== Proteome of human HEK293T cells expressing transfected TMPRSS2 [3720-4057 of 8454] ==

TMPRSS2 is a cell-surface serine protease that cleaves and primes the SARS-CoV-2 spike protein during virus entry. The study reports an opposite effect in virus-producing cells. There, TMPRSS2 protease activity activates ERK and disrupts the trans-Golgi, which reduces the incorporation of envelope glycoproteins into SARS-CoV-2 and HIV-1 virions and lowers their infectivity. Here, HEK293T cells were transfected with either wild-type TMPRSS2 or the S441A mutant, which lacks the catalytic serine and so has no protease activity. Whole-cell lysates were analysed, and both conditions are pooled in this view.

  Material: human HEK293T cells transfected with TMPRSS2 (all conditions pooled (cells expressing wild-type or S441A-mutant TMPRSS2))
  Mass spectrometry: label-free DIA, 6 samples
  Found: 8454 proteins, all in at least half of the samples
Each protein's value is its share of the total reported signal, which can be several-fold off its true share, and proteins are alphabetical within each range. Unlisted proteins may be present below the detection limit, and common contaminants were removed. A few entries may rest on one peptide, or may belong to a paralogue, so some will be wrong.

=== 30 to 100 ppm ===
{"Gene": "ACAP2", "Description": "Arf-GAP with coiled-coil, ANK repeat and PH domain-containing protein 2"}
{"Gene": "AKAP17A", "Description": "A-kinase anchor protein 17A"}
{"Gene": "AMPH", "Description": "Amphiphysin"}
{"Gene": "ARFIP1", "Description": "Arfaptin-1"}
{"Gene": "ARHGAP19", "Description": "Rho GTPase-activating protein 19"}
{"Gene": "ARHGAP5", "Description": "Rho GTPase-activating protein 5"}
{"Gene": "ASXL2", "Description": "Putative Polycomb group protein ASXL2"}
{"Gene": "ATG2B", "Description": "Autophagy-related protein 2 homolog B"}
{"Gene": "BCAT2", "Description": "Branched-chain-amino-acid aminotransferase, mitochondrial"}
{"Gene": "BIRC6", "Description": "Dual E2 ubiquitin-conjugating enzyme/E3 ubiquitin-protein ligase BIRC6"}
{"Gene": "C5orf22", "Description": "UPF0489 protein C5orf22"}
{"Gene": "C7orf25", "Description": "UPF0415 protein C7orf25"}
{"Gene": "CASK", "Description": "Peripheral plasma membrane protein CASK"}
{"Gene": "CCDC117", "Description": "Coiled-coil domain-containing protein 117"}
{"Gene": "CDC34", "Description": "Ubiquitin-conjugating enzyme E2 R1"}
{"Gene": "CDK11A", "Description": "Cyclin-dependent kinase 11A"}
{"Gene": "CDK13", "Description": "Cyclin-dependent kinase 13"}
{"Gene": "CENPI", "Description": "Centromere protein I"}
{"Gene": "CIAO3", "Description": "Cytosolic iron-sulfur assembly component 3"}
{"Gene": "CNOT8", "Description": "CCR4-NOT transcription complex subunit 8"}
{"Gene": "COG5", "Description": "Conserved oligomeric Golgi complex subunit 5"}
{"Gene": "COMMD10", "Description": "COMM domain-containing protein 10"}
{"Gene": "COMMD6", "Description": "COMM domain-containing protein 6"}
{"Gene": "COPS3", "Description": "COP9 signalosome complex subunit 3"}
{"Gene": "COQ9", "Description": "Ubiquinone biosynthesis protein COQ9, mitochondrial"}
{"Gene": "CORO1B", "Description": "Coronin-1B"}
{"Gene": "COX11", "Description": "Cytochrome c oxidase assembly protein COX11, mitochondrial"}
{"Gene": "CRELD2", "Description": "Protein disulfide isomerase CRELD2"}
{"Gene": "CXXC1", "Description": "CXXC-type zinc finger protein 1"}
{"Gene": "D2HGDH", "Description": "D-2-hydroxyglutarate dehydrogenase, mitochondrial"}
{"Gene": "DBI", "Description": "Acyl-CoA-binding protein"}
{"Gene": "DCLK1", "Description": "Serine/threonine-protein kinase DCLK1"}
{"Gene": "DNAJB11", "Description": "DnaJ homolog subfamily B member 11"}
{"Gene": "DPYSL4", "Description": "Dihydropyrimidinase-related protein 4"}
{"Gene": "EI24", "Description": "Etoposide-induced protein 2.4 homolog"}
{"Gene": "ELP6", "Description": "Elongator complex protein 6"}
{"Gene": "EPS15", "Description": "Epidermal growth factor receptor substrate 15"}
{"Gene": "EXOSC3", "Description": "Exosome complex component RRP40"}
{"Gene": "FBXL19", "Description": "F-box/LRR-repeat protein 19"}
{"Gene": "GIT1", "Description": "ARF GTPase-activating protein GIT1"}
{"Gene": "GLG1", "Description": "Golgi apparatus protein 1"}
{"Gene": "GMFB", "Description": "Glia maturation factor beta"}
{"Gene": "GOLGA4", "Description": "Golgin subfamily A member 4"}
{"Gene": "GPT2", "Description": "Alanine aminotransferase 2"}
{"Gene": "GPX8", "Description": "Probable glutathione peroxidase 8"}
{"Gene": "GTF2H1", "Description": "General transcription factor IIH subunit 1"}
{"Gene": "GTF2H4", "Description": "General transcription factor IIH subunit 4"}
{"Gene": "GUF1", "Description": "Translation factor GUF1, mitochondrial"}
{"Gene": "HECA", "Description": "Headcase protein homolog"}
{"Gene": "HLTF", "Description": "Helicase-like transcription factor"}
{"Gene": "HOXA10", "Description": "Homeobox protein Hox-A10"}
{"Gene": "IFT52", "Description": "Intraflagellar transport protein 52 homolog"}
{"Gene": "IGF2BP2", "Description": "Insulin-like growth factor 2 mRNA-binding protein 2"}
{"Gene": "INTS14", "Description": "Integrator complex subunit 14"}
{"Gene": "IRF2BPL", "Description": "Probable E3 ubiquitin-protein ligase IRF2BPL"}
{"Gene": "KDM3B", "Description": "Lysine-specific demethylase 3B"}
{"Gene": "L3HYPDH", "Description": "Trans-3-hydroxy-L-proline dehydratase"}
{"Gene": "LGALS3BP", "Description": "Galectin-3-binding protein"}
{"Gene": "MARF1", "Description": "Meiosis regulator and mRNA stability factor 1"}
{"Gene": "MED18", "Description": "Mediator of RNA polymerase II transcription subunit 18"}
{"Gene": "MED22", "Description": "Mediator of RNA polymerase II transcription subunit 22"}
{"Gene": "MED30", "Description": "Mediator of RNA polymerase II transcription subunit 30"}
{"Gene": "METTL13", "Description": "eEF1A lysine and N-terminal methyltransferase"}
{"Gene": "MFSD10", "Description": "Major facilitator superfamily domain-containing protein 10"}
{"Gene": "MIEF1", "Description": "Mitochondrial dynamics protein MIEF1"}
{"Gene": "MINDY3", "Description": "Ubiquitin carboxyl-terminal hydrolase MINDY-3"}
{"Gene": "MIOS", "Description": "GATOR2 complex protein MIOS"}
{"Gene": "MIPEP", "Description": "Mitochondrial intermediate peptidase"}
{"Gene": "MOB2", "Description": "MOB kinase activator 2"}
{"Gene": "MORC3", "Description": "MORC family CW-type zinc finger protein 3"}
{"Gene": "MRM1", "Description": "rRNA methyltransferase 1, mitochondrial"}
{"Gene": "MSI1", "Description": "RNA-binding protein Musashi homolog 1"}
{"Gene": "MSTO1", "Description": "Protein misato homolog 1"}
{"Gene": "NAA20", "Description": "N-alpha-acetyltransferase 20"}
{"Gene": "NANP", "Description": "N-acylneuraminate-9-phosphatase"}
{"Gene": "NDUFB8", "Description": "NADH dehydrogenase [ubiquinone] 1 beta subcomplex subunit 8, mitochondrial"}
{"Gene": "NSD1", "Description": "Histone-lysine N-methyltransferase, H3 lysine-36 specific"}
{"Gene": "NUDT14", "Description": "Uridine diphosphate glucose pyrophosphatase NUDT14"}
{"Gene": "NUDT9", "Description": "ADP-ribose pyrophosphatase, mitochondrial"}
{"Gene": "NUMBL", "Description": "Numb-like protein"}
{"Gene": "OMA1", "Description": "Metalloendopeptidase OMA1, mitochondrial"}
{"Gene": "OPTN", "Description": "Optineurin"}
{"Gene": "OTUD7B", "Description": "OTU domain-containing protein 7B"}
{"Gene": "PARD3", "Description": "Partitioning defective 3 homolog"}
{"Gene": "PARP16", "Description": "Protein mono-ADP-ribosyltransferase PARP16"}
{"Gene": "PAWR", "Description": "PRKC apoptosis WT1 regulator protein"}
{"Gene": "PCF11", "Description": "Pre-mRNA cleavage complex 2 protein Pcf11"}
{"Gene": "PDCL3", "Description": "Phosducin-like protein 3"}
{"Gene": "PHF2", "Description": "Lysine-specific demethylase PHF2"}
{"Gene": "PHYHD1", "Description": "Phytanoyl-CoA dioxygenase domain-containing protein 1"}
{"Gene": "PML", "Description": "Protein PML"}
{"Gene": "PNPLA8", "Description": "Calcium-independent phospholipase A2-gamma"}
{"Gene": "POLR3G", "Description": "DNA-directed RNA polymerase III subunit RPC7"}
{"Gene": "PPP6R2", "Description": "Serine/threonine-protein phosphatase 6 regulatory subunit 2"}
{"Gene": "PRR14", "Description": "Proline-rich protein 14"}
{"Gene": "QRSL1", "Description": "Glutamyl-tRNA(Gln) amidotransferase subunit A, mitochondrial"}
{"Gene": "RABGAP1", "Description": "Rab GTPase-activating protein 1"}
{"Gene": "RALGAPA1", "Description": "Ral GTPase-activating protein subunit alpha-1"}
{"Gene": "REEP4", "Description": "Receptor expression-enhancing protein 4"}
{"Gene": "REL", "Description": "Proto-oncogene c-Rel"}
{"Gene": "RHBDD2", "Description": "Rhomboid domain-containing protein 2"}
{"Gene": "RNPC3", "Description": "RNA-binding region-containing protein 3"}
{"Gene": "RPL36", "Description": "Large ribosomal subunit protein eL36"}
{"Gene": "RPP14", "Description": "Ribonuclease P protein subunit p14"}
{"Gene": "RUFY3", "Description": "Protein RUFY3"}
{"Gene": "SACS", "Description": "Sacsin"}
{"Gene": "SDF2L1", "Description": "Stromal cell-derived factor 2-like protein 1"}
{"Gene": "SGO2", "Description": "Shugoshin 2"}
{"Gene": "SPA17", "Description": "Sperm surface protein Sp17"}
{"Gene": "SPECC1L", "Description": "Cytospin-A"}
{"Gene": "STAM2", "Description": "Signal transducing adapter molecule 2"}
{"Gene": "STAT5B", "Description": "Signal transducer and activator of transcription 5B"}
{"Gene": "STK11IP", "Description": "Serine/threonine-protein kinase 11-interacting protein"}
{"Gene": "STK25", "Description": "Serine/threonine-protein kinase 25"}
{"Gene": "STK4", "Description": "Serine/threonine-protein kinase 4"}
{"Gene": "SYPL1", "Description": "Synaptophysin-like protein 1"}
{"Gene": "TAF5", "Description": "Transcription initiation factor TFIID subunit 5"}
{"Gene": "TAF6", "Description": "Transcription initiation factor TFIID subunit 6"}
{"Gene": "TARBP1", "Description": "tRNA (guanosine(18)-2'-O)-methyltransferase TARBP1"}
{"Gene": "TASOR", "Description": "Protein TASOR"}
{"Gene": "TDP1", "Description": "Tyrosyl-DNA phosphodiesterase 1"}
{"Gene": "TMED7", "Description": "Transmembrane emp24 domain-containing protein 7"}
{"Gene": "TMEM41A", "Description": "Transmembrane protein 41A"}
{"Gene": "TMEM43", "Description": "Transmembrane protein 43"}
{"Gene": "TRAF2", "Description": "TNF receptor-associated factor 2"}
{"Gene": "TTI2", "Description": "TELO2-interacting protein 2"}
{"Gene": "UBL7", "Description": "Ubiquitin-like protein 7"}
{"Gene": "UBR5", "Description": "E3 ubiquitin-protein ligase UBR5"}
{"Gene": "UQCRC1", "Description": "Cytochrome b-c1 complex subunit 1, mitochondrial"}
{"Gene": "VAMP2", "Description": "Vesicle-associated membrane protein 2"}
{"Gene": "VASP", "Description": "Vasodilator-stimulated phosphoprotein"}
{"Gene": "VPS33A", "Description": "Vacuolar protein sorting-associated protein 33A"}
{"Gene": "XPO6", "Description": "Exportin-6"}
{"Gene": "ZBTB33", "Description": "Transcriptional regulator Kaiso"}
{"Gene": "ZBTB40", "Description": "Zinc finger and BTB domain-containing protein 40"}
{"Gene": "ZCCHC17", "Description": "Zinc finger CCHC domain-containing protein 17"}
{"Gene": "ZMYM1", "Description": "Zinc finger MYM-type protein 1"}
{"Gene": "ZNF444", "Description": "Zinc finger protein 444"}
{"Gene": "ZXDC", "Description": "Zinc finger protein ZXDC"}

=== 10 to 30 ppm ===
{"Symbol": "ABCC1", "Protein": "Multidrug resistance-associated protein 1"}
{"Symbol": "ABCC4", "Protein": "ATP-binding cassette sub-family C member 4"}
{"Symbol": "ACBD7", "Protein": "Acyl-CoA-binding domain-containing protein 7"}
{"Symbol": "ACTMAP", "Protein": "Actin maturation protease"}
{"Symbol": "ACY1", "Protein": "Aminoacylase-1"}
{"Symbol": "ADAM17", "Protein": "Disintegrin and metalloproteinase domain-containing protein 17"}
{"Symbol": "AEBP2", "Protein": "Zinc finger protein AEBP2"}
{"Symbol": "AKAP13", "Protein": "A-kinase anchor protein 13"}
{"Symbol": "AP1G2", "Protein": "AP-1 complex subunit gamma-like 2"}
{"Symbol": "ARID1B", "Protein": "AT-rich interactive domain-containing protein 1B"}
{"Symbol": "ARL8A", "Protein": "ADP-ribosylation factor-like protein 8A"}
{"Symbol": "ARRB1", "Protein": "Beta-arrestin-1"}
{"Symbol": "AS3MT", "Protein": "Arsenite methyltransferase"}
{"Symbol": "ASB3", "Protein": "Ankyrin repeat and SOCS box protein 3"}
{"Symbol": "ASB6", "Protein": "Ankyrin repeat and SOCS box protein 6"}
{"Symbol": "BAK1", "Protein": "Bcl-2 homologous antagonist/killer"}
{"Symbol": "BCAM", "Protein": "Basal cell adhesion molecule"}
{"Symbol": "BLOC1S4", "Protein": "Biogenesis of lysosome-related organelles complex 1 subunit 4"}
{"Symbol": "BOD1L1", "Protein": "Biorientation of chromosomes in cell division protein 1-like 1"}
{"Symbol": "BRPF3", "Protein": "Bromodomain and PHD finger-containing protein 3"}
{"Symbol": "C11orf54", "Protein": "Ester hydrolase C11orf54"}
{"Symbol": "CAMSAP3", "Protein": "Calmodulin-regulated spectrin-associated protein 3"}
{"Symbol": "CAT", "Protein": "Catalase"}
{"Symbol": "CBLL1", "Protein": "E3 ubiquitin-protein ligase Hakai"}
{"Symbol": "CCDC71L", "Protein": "Coiled-coil domain-containing protein 71L"}
{"Symbol": "CCDC93", "Protein": "Coiled-coil domain-containing protein 93"}
{"Symbol": "CCNK", "Protein": "Cyclin-K"}
{"Symbol": "CCNY", "Protein": "Cyclin-Y"}
{"Symbol": "CDC42EP1", "Protein": "Cdc42 effector protein 1"}
{"Symbol": "CDH1", "Protein": "Cadherin-1"}
{"Symbol": "CENPH", "Protein": "Centromere protein H"}
{"Symbol": "CEP350", "Protein": "Centrosome-associated protein 350"}
{"Symbol": "CEP97", "Protein": "Centrosomal protein of 97 kDa"}
{"Symbol": "CIAO1", "Protein": "Probable cytosolic iron-sulfur protein assembly protein CIAO1"}
{"Symbol": "CIRBP", "Protein": "Cold-inducible RNA-binding protein"}
{"Symbol": "CKS1B", "Protein": "Cyclin-dependent kinases regulatory subunit 1"}
{"Symbol": "CLYBL", "Protein": "Citramalyl-CoA lyase, mitochondrial"}
{"Symbol": "COG4", "Protein": "Conserved oligomeric Golgi complex subunit 4"}
{"Symbol": "COG6", "Protein": "Conserved oligomeric Golgi complex subunit 6"}
{"Symbol": "CXorf38", "Protein": "Uncharacterized protein CXorf38"}
{"Symbol": "CYSTM1", "Protein": "Cysteine-rich and transmembrane domain-containing protein 1"}
{"Symbol": "DBR1", "Protein": "Lariat debranching enzyme"}
{"Symbol": "DCTN2", "Protein": "Dynactin subunit 2"}
{"Symbol": "DGKA", "Protein": "Diacylglycerol kinase alpha"}
{"Symbol": "DGLUCY", "Protein": "D-glutamate cyclase, mitochondrial"}
{"Symbol": "DIDO1", "Protein": "Death-inducer obliterator 1"}
{"Symbol": "DIMT1", "Protein": "Dimethyladenosine transferase"}
{"Symbol": "DMAC2L", "Protein": "ATP synthase subunit s, mitochondrial"}
{"Symbol": "DNAJC21", "Protein": "DnaJ homolog subfamily C member 21"}
{"Symbol": "EIF2AK4", "Protein": "eIF-2-alpha kinase GCN2"}
{"Symbol": "EIF4ENIF1", "Protein": "Eukaryotic translation initiation factor 4E transporter"}
{"Symbol": "EMC9", "Protein": "ER membrane protein complex subunit 9"}
{"Symbol": "EML2", "Protein": "Echinoderm microtubule-associated protein-like 2"}
{"Symbol": "ERGIC3", "Protein": "Endoplasmic reticulum-Golgi intermediate compartment protein 3"}
{"Symbol": "FAM120C", "Protein": "Constitutive coactivator of PPAR-gamma-like protein 2"}
{"Symbol": "FBXO3", "Protein": "F-box only protein 3"}
{"Symbol": "FLCN", "Protein": "Folliculin"}
{"Symbol": "FSAF1", "Protein": "40S small subunit processome assembly factor 1"}
{"Symbol": "GHDC", "Protein": "GH3 domain-containing protein"}
{"Symbol": "GLIPR2", "Protein": "Golgi-associated plant pathogenesis-related protein 1"}
{"Symbol": "GNAQ", "Protein": "Guanine nucleotide-binding protein G(q) subunit alpha"}
{"Symbol": "GNL2", "Protein": "Nucleolar GTP-binding protein 2"}
{"Symbol": "GPRASP2", "Protein": "G-protein coupled receptor-associated sorting protein 2"}
{"Symbol": "GSDME", "Protein": "Gasdermin-E"}
{"Symbol": "GTF2E2", "Protein": "Transcription initiation factor IIE subunit beta"}
{"Symbol": "HNRNPH2", "Protein": "Heterogeneous nuclear ribonucleoprotein H2"}
{"Symbol": "IFRD2", "Protein": "Interferon-related developmental regulator 2"}
{"Symbol": "IFT88", "Protein": "Intraflagellar transport protein 88 homolog"}
{"Symbol": "IRAK4", "Protein": "Interleukin-1 receptor-associated kinase 4"}
{"Symbol": "IRF2BP2", "Protein": "Interferon regulatory factor 2-binding protein 2"}
{"Symbol": "IWS1", "Protein": "Protein IWS1 homolog"}
{"Symbol": "KBTBD7", "Protein": "Kelch repeat and BTB domain-containing protein 7"}
{"Symbol": "KIF3A", "Protein": "Kinesin-like protein KIF3A"}
{"Symbol": "KIF7", "Protein": "Kinesin-like protein KIF7"}
{"Symbol": "KRI1", "Protein": "Protein KRI1 homolog"}
{"Symbol": "L3MBTL3", "Protein": "Lethal(3)malignant brain tumor-like protein 3"}
{"Symbol": "LARP6", "Protein": "La-related protein 6"}
{"Symbol": "LIN9", "Protein": "Protein lin-9 homolog"}
{"Symbol": "LIPT2", "Protein": "Octanoyl-[acyl-carrier-protein]:protein N-octanoyltransferase LIPT2, mitochondrial"}
{"Symbol": "LSM14A", "Protein": "Protein LSM14 homolog A"}
{"Symbol": "LSM14B", "Protein": "Protein LSM14 homolog B"}
{"Symbol": "MAD2L1BP", "Protein": "MAD2L1-binding protein"}
{"Symbol": "MALT1", "Protein": "Mucosa-associated lymphoid tissue lymphoma translocation protein 1"}
{"Symbol": "MARK1", "Protein": "Serine/threonine-protein kinase MARK1"}
{"Symbol": "MASTL", "Protein": "Serine/threonine-protein kinase greatwall"}
{"Symbol": "MCM10", "Protein": "Protein MCM10 homolog"}
{"Symbol": "MIER1", "Protein": "Mesoderm induction early response protein 1"}
{"Symbol": "MMTAG2", "Protein": "Multiple myeloma tumor-associated protein 2"}
{"Symbol": "MRPL50", "Protein": "Large ribosomal subunit protein mL50"}
{"Symbol": "MRPS12", "Protein": "Small ribosomal subunit protein uS12m"}
{"Symbol": "MRPS2", "Protein": "Small ribosomal subunit protein uS2m"}
{"Symbol": "MRTFA", "Protein": "Myocardin-related transcription factor A"}
{"Symbol": "MSI2", "Protein": "RNA-binding protein Musashi homolog 2"}
{"Symbol": "MTMR3", "Protein": "Phosphatidylinositol-3,5-bisphosphate 3-phosphatase MTMR3"}
{"Symbol": "MZT2A", "Protein": "Mitotic-spindle organizing protein 2A"}
{"Symbol": "NAPG", "Protein": "Gamma-soluble NSF attachment protein"}
{"Symbol": "NARF", "Protein": "Nuclear prelamin A recognition factor"}
{"Symbol": "NCOR2", "Protein": "Nuclear receptor corepressor 2"}
{"Symbol": "NCR3LG1", "Protein": "Natural cytotoxicity triggering receptor 3 ligand 1"}
{"Symbol": "NDE1", "Protein": "Nuclear distribution protein nudE homolog 1"}
{"Symbol": "NEMF", "Protein": "Ribosome quality control complex subunit NEMF"}
{"Symbol": "NFS1", "Protein": "Cysteine desulfurase"}
{"Symbol": "NHSL1", "Protein": "NHS-like protein 1"}
{"Symbol": "NIBAN2", "Protein": "Protein Niban 2"}
{"Symbol": "NME3", "Protein": "Nucleoside diphosphate kinase 3"}
{"Symbol": "NR2C2", "Protein": "Nuclear receptor subfamily 2 group C member 2"}
{"Symbol": "NSL1", "Protein": "Kinetochore-associated protein NSL1 homolog"}
{"Symbol": "NT5C3A", "Protein": "Cytosolic 5'-nucleotidase 3A"}
{"Symbol": "NUB1", "Protein": "NEDD8 ultimate buster 1"}
{"Symbol": "NUDT8", "Protein": "Mitochondrial coenzyme A diphosphatase NUDT8"}
{"Symbol": "NUP42", "Protein": "Nucleoporin NUP42"}
{"Symbol": "OS9", "Protein": "Protein OS-9"}
{"Symbol": "PAPOLG", "Protein": "Poly(A) polymerase gamma"}
{"Symbol": "PIAS2", "Protein": "E3 SUMO-protein ligase PIAS2"}
{"Symbol": "PIH1D1", "Protein": "PIH1 domain-containing protein 1"}
{"Symbol": "PIK3R4", "Protein": "Phosphoinositide 3-kinase regulatory subunit 4"}
{"Symbol": "PITHD1", "Protein": "PITH domain-containing protein 1"}
{"Symbol": "POLE3", "Protein": "DNA polymerase epsilon subunit 3"}
{"Symbol": "POLR3H", "Protein": "DNA-directed RNA polymerase III subunit RPC8"}
{"Symbol": "POM121C", "Protein": "Nuclear envelope pore membrane protein POM 121C"}
{"Symbol": "PPP1R12C", "Protein": "Protein phosphatase 1 regulatory subunit 12C"}
{"Symbol": "PPP1R14B", "Protein": "Protein phosphatase 1 regulatory subunit 14B"}
{"Symbol": "PPP1R9B", "Protein": "Neurabin-2"}
{"Symbol": "PPP6C", "Protein": "Serine/threonine-protein phosphatase 6 catalytic subunit"}
{"Symbol": "PRKAA1", "Protein": "5'-AMP-activated protein kinase catalytic subunit alpha-1"}
{"Symbol": "PRKAB1", "Protein": "5'-AMP-activated protein kinase subunit beta-1"}
{"Symbol": "PRKCI", "Protein": "Protein kinase C iota type"}
{"Symbol": "PRMT6", "Protein": "Protein arginine N-methyltransferase 6"}
{"Symbol": "PTER", "Protein": "N-acetyltaurine hydrolase"}
{"Symbol": "PURB", "Protein": "Transcriptional regulator protein Pur-beta"}
{"Symbol": "PVR", "Protein": "Poliovirus receptor"}
{"Symbol": "QSER1", "Protein": "Glutamine and serine-rich protein 1"}
{"Symbol": "RAB1A", "Protein": "Ras-related protein Rab-1A"}
{"Symbol": "RAD51C", "Protein": "DNA repair protein RAD51 homolog 3"}
{"Symbol": "RALGAPB", "Protein": "Ral GTPase-activating protein subunit beta"}
{"Symbol": "RAP1A", "Protein": "Ras-related protein Rap-1A"}
{"Symbol": "RAPH1", "Protein": "Ras-associated and pleckstrin homology domains-containing protein 1"}
{"Symbol": "RBM15B", "Protein": "Putative RNA-binding protein 15B"}
{"Symbol": "RBM45", "Protein": "RNA-binding protein 45"}
{"Symbol": "RPAP1", "Protein": "RNA polymerase II-associated protein 1"}
{"Symbol": "RPLP1", "Protein": "Large ribosomal subunit protein P1"}
{"Symbol": "RRM2B", "Protein": "Ribonucleoside-diphosphate reductase subunit M2 B"}
{"Symbol": "RSBN1L", "Protein": "Lysine-specific demethylase RSBN1L"}
{"Symbol": "RTL8C/RTL8A", "Protein": "Retrotransposon Gag-like protein 8C"}
{"Symbol": "SCAF4", "Protein": "SR-related and CTD-associated factor 4"}
{"Symbol": "SCD", "Protein": "Stearoyl-CoA desaturase"}
{"Symbol": "SELENOH", "Protein": "Selenoprotein H"}
{"Symbol": "SENP1", "Protein": "Sentrin-specific protease 1"}
{"Symbol": "SH3BP1", "Protein": "SH3 domain-binding protein 1"}
{"Symbol": "SH3KBP1", "Protein": "SH3 domain-containing kinase-binding protein 1"}
{"Symbol": "SLU7", "Protein": "Pre-mRNA-splicing factor SLU7"}
{"Symbol": "SMYD4", "Protein": "Protein-lysine N-methyltransferase SMYD4"}
{"Symbol": "SNTB1", "Protein": "Beta-1-syntrophin"}
{"Symbol": "SPG21", "Protein": "Maspardin"}
{"Symbol": "SSNA1", "Protein": "Microtubule nucleation factor SSNA1"}
{"Symbol": "STARD7", "Protein": "StAR-related lipid transfer protein 7, mitochondrial"}
{"Symbol": "STEAP3", "Protein": "Metalloreductase STEAP3"}
{"Symbol": "STIM1", "Protein": "Stromal interaction molecule 1"}
{"Symbol": "STK38L", "Protein": "Serine/threonine-protein kinase 38-like"}
{"Symbol": "STX12", "Protein": "Syntaxin-12"}
{"Symbol": "SURF1", "Protein": "Surfeit locus protein 1"}
{"Symbol": "TADA1", "Protein": "Transcriptional adapter 1"}
{"Symbol": "TARS3", "Protein": "Threonine--tRNA ligase 2, cytoplasmic"}
{"Symbol": "TCF20", "Protein": "Transcription factor 20"}
{"Symbol": "TEDC1", "Protein": "Tubulin epsilon and delta complex protein 1"}
{"Symbol": "TFB2M", "Protein": "Dimethyladenosine transferase 2, mitochondrial"}
{"Symbol": "TMSB10", "Protein": "Thymosin beta-10"}
{"Symbol": "TMUB1", "Protein": "Transmembrane and ubiquitin-like domain-containing protein 1"}
{"Symbol": "TOPBP1", "Protein": "DNA topoisomerase 2-binding protein 1"}
{"Symbol": "TP53I11", "Protein": "Tumor protein p53-inducible protein 11"}
{"Symbol": "TRAF3IP1", "Protein": "TRAF3-interacting protein 1"}
{"Symbol": "TRAFD1", "Protein": "TRAF-type zinc finger domain-containing protein 1"}
{"Symbol": "TRIAP1", "Protein": "TP53-regulated inhibitor of apoptosis 1"}
{"Symbol": "TRMU", "Protein": "Mitochondrial tRNA-specific 2-thiouridylase 1"}
{"Symbol": "TSC22D1", "Protein": "TSC22 domain family protein 1"}
{"Symbol": "TSC22D4", "Protein": "TSC22 domain family protein 4"}
{"Symbol": "TUT7", "Protein": "Terminal uridylyltransferase 7"}
{"Symbol": "TYW1", "Protein": "S-adenosyl-L-methionine-dependent tRNA 4-demethylwyosine synthase TYW1"}
{"Symbol": "UBN2", "Protein": "Ubinuclein-2"}
{"Symbol": "UBR2", "Protein": "E3 ubiquitin-protein ligase UBR2"}
{"Symbol": "UFC1", "Protein": "Ubiquitin-fold modifier-conjugating enzyme 1"}
{"Symbol": "UIMC1", "Protein": "BRCA1-A complex subunit RAP80"}
{"Symbol": "UNK", "Protein": "RING finger protein unkempt homolog"}
{"Symbol": "USF1", "Protein": "Upstream stimulatory factor 1"}
{"Symbol": "VPS28", "Protein": "Vacuolar protein sorting-associated protein 28 homolog"}
{"Symbol": "VTI1A", "Protein": "Vesicle transport through interaction with t-SNAREs homolog 1A"}
{"Symbol": "VTI1B", "Protein": "Vesicle transport through interaction with t-SNAREs homolog 1B"}
{"Symbol": "WDR35", "Protein": "WD repeat-containing protein 35"}
{"Symbol": "WRN", "Protein": "Bifunctional 3'-5' exonuclease/ATP-dependent helicase WRN"}
{"Symbol": "XAB2", "Protein": "Pre-mRNA-splicing factor SYF1"}
{"Symbol": "YPEL5", "Protein": "Protein yippee-like 5"}
{"Symbol": "ZIC2", "Protein": "Zinc finger protein ZIC 2"}
{"Symbol": "ZMAT2", "Protein": "Zinc finger matrin-type protein 2"}
{"Symbol": "ZMPSTE24", "Protein": "CAAX prenyl protease 1 homolog"}
{"Symbol": "ZNF146", "Protein": "Zinc finger protein OZF"}
{"Symbol": "ZNF281", "Protein": "Zinc finger protein 281"}
{"Symbol": "ZNF579", "Protein": "Zinc finger protein 579"}
{"Symbol": "ZNF592", "Protein": "Zinc finger protein 592"}
{"Symbol": "ZNG1B/ZNG1A", "Protein": "Zinc-regulated GTPase metalloprotein activator 1B"}